# DAAR2 – Phenazine biosynthesis PhzC/PhzF protein in Arabidopsis thaliana

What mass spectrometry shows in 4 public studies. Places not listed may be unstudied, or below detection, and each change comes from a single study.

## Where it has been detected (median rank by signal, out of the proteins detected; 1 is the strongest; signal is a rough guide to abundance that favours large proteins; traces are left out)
- seed — rank 4800 of 7800 (1 study)
- seedling — rank 4700 of 6800 (1 study)

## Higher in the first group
- Cvi-0 vs Col-0, imbibed seeds, monosomal fraction — seeds of Arabidopsis thaliana accession Cvi-0 vs seeds of Arabidopsis thaliana accession Col-0 — 2.1-fold (n=3)

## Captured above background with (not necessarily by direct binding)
- CASP1-TurboID vs plasma membrane TurboID (SYP122) — streptavidin pull-downs from roots of Arabidopsis thaliana seedlings fed biotin — quantified only in CASP1-TurboID (n=3)